**PA2601 – Probable transcriptional regulator in Pseudomonas aeruginosa**

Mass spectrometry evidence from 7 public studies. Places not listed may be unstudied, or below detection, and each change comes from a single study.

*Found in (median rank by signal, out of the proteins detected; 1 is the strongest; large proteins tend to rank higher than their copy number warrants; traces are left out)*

- cultured cells: #1900 of 3800 (4 studies, 1500 to 2000)
- cultured cells (Pseudomonas aeruginosa with Pseudomonas phage WCHPA-P1): #1900 of 3400 (1 study)

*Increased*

- oxaborole-resistant mutant 5 vs wild type — Pseudomonas aeruginosa cultured in LB medium to early stationary phase — 1.8× (n=4)
- oxaborole-resistant mutant 7 vs wild type — Pseudomonas aeruginosa cultured in LB medium to early stationary phase — 2× (n=4)
- oxaborole-resistant mutant 10 vs wild type — Pseudomonas aeruginosa cultured in LB medium to early stationary phase — 2.2× (n=4)
- oxaborole-resistant mutant 11 vs wild type — Pseudomonas aeruginosa cultured in LB medium to early stationary phase — 1.7× (n=4)

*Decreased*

- hydrogen peroxide (2 h) vs untreated 2 h control — Pseudomonas aeruginosa clinical isolate LESB58 grown in cation-adjusted Mueller-Hinton broth — 1.7× (n=4)

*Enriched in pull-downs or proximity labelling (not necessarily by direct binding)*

- heme probe IW02 vs DMSO — probe-labelled, biotin-enriched proteins from Pseudomonas aeruginosa PAO1 cells — 2.1× (n=4)
- heme probe IW28 vs DMSO — probe-labelled, biotin-enriched proteins from Pseudomonas aeruginosa PAO1 cells — 2.2× (n=4)